DG 15:0_15:0

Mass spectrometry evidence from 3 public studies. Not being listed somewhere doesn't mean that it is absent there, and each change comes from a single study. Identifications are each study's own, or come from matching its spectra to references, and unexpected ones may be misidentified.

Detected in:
- Angus cells (Canis lupus familiaris): 1 study
- C2 cells (Canis lupus familiaris): 1 study
- CML6M cells (Canis lupus familiaris): 1 study
- CMT27 cells (Canis lupus familiaris): 1 study
- D17 cells (Canis lupus familiaris): 1 study
- Gracie cells (Canis lupus familiaris): 1 study
- Jones cells (Canis lupus familiaris): 1 study
- Moresco cells (Canis lupus familiaris): 1 study
- OSA8 cells (Canis lupus familiaris): 1 study
- Tyler1 cells (Canis lupus familiaris): 1 study
- Tyler2 cells (Canis lupus familiaris): 1 study
- tongue (Homo sapiens): 1 study
- feces (Mus musculus): 1 study